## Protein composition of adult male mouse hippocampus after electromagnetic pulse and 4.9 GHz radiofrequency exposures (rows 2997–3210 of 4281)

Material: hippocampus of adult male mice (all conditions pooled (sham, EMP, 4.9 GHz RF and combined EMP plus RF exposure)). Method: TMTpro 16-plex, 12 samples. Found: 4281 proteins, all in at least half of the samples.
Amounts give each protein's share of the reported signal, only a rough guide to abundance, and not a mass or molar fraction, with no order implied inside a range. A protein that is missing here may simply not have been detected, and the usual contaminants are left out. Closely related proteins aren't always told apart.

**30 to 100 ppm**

  Aarsd1
  Arfgap3
  Arhgap12
  Arl6
  Bag4
  Bola1
  Btf3l4
  Ccdc51
  Cdc23
  Cdk16
  Clec2l
  Coq5
  Cp
  Cryab
  Cstf1
  Ctsa
  Dnajb14
  Dnajb2
  Dpp7
  Ech1
  Eif3m
  Fn3k
  Gemin5
  Gstt1
  Hivep2
  Iqgap1
  Itfg1
  Jph4
  Kcna2
  Klhl22
  Klhl26
  Klhl3
  Mrpl45
  Nanp
  Naprt
  Nck1
  Necab1
  Nhlrc2
  Pals1
  Pcyt1a
  Pdlim5
  Pef1
  Pip5k1a
  Plekha6
  Pnkd
  Ppp1r16b
  Pym1
  Rab4b
  Ralgapb
  Rps14
  Saraf
  Scn3b
  Shmt2
  Slc2a13
  Smcr8
  Snu13
  Spcs2
  Stx16
  Sugp2
  Tbc1d15
  Tbcel
  Tbck
  Timm8b
  Usp10
  Wasl
  Wipf2
  Znf207
  Zng1

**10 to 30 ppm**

  Abhd14b
  Ablim3
  Acot8
  Acp6
  Acy1
  Akap10
  Ampd3
  Anp32b
  Apoa1
  Arl15
  Arpin
  Arsb
  Atrn
  Atxn2
  Bax
  Bloc1s1
  Bpgm
  Brcc3
  C2cd4c
  Cbx5
  Ccm2
  Cd109
  Cd200
  Cd44
  Cdc16
  Cdc37l1
  Cdc42ep4
  Chd9
  Chmp1b1
  Chmp2a
  Cpt1c
  Crhbp
  Ctif
  Cyth1
  Dcun1d1
  Diaph1
  Dzank1
  Eif3k
  Eif4e2
  Eps8
  F3
  Fam13c
  Fam234b
  Fbxo21
  Fbxo3
  Fgf1
  Garem1
  Ggt7
  Gng10
  Gpr37l1
  Grid1
  Gspt2
  Hdac2
  Hdac4
  Hdhd3
  Hsd17b12
  Hsdl1
  Idi1
  Irgq
  Isoc2a
  Jmy
  Jup
  Kcnq2
  Kctd4
  Kiaa1671
  Kif3c
  Kpna3
  Lamp1
  Lmbrd2
  Lrfn1
  Lrrc40
  Lrrtm2
  Mars2
  Mocs3
  Mrpl22
  Mrpl3
  Msra
  Mt2
  Mt3
  Mtmr12
  Mtnd5
  Nlgn4l
  Nol3
  Ntrk3
  Nup214
  Orai2
  Os9
  Otud6b
  Papss2
  Pdzd8
  Pitpnm3
  Pmm1
  Poglut1
  Prph
  Prps2
  Ptpmt1
  Ptpn5
  Ptprf
  Ptprj
  Pzp
  Rab33a
  Rimoc1
  Rmc1
  Rtf1
  Rufy1
  Rwdd4
  Sart1
  Scn1a
  Sez6
  Slc4a3
  Spag7
  Spred1
  Sqor
  Srrm1
  Ssbp1
  Stmn2
  Suox
  Tbc1d1
  Tdrkh
  Thumpd3
  Tigar
  Timm23
  Tm9sf4
  Tmeff2
  Tmem106b
  Tmod1
  Tpd52
  Trappc12
  Trappc14
  Ttbk1
  Ttyh3
  Txnrd2
  Ubtd1
  Unc80
  Usp39
  Vipas39
  Vps25
  Vps41
  Wdr41
  Wdr82
  Xrn1
  Xrn2
  Ybx1
  Yes1
  Zdhhc5
  Zwint